Hordeum vulgare A0A287UVR8, Uncharacterized protein

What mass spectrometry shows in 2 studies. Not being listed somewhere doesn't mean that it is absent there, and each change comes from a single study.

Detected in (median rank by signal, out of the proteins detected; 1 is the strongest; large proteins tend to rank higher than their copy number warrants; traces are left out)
root; #320 of 1900 (1 study)
shoot; #450 of 1800 (1 study)
root tip; #2500 of 3900 (1 study)

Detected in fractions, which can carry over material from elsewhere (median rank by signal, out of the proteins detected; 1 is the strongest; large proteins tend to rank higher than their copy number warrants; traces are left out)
root tip, chromosome-depleted fraction; #640 of 4200 (1 study)
root tip, chromosomes; #800 of 3400 (1 study)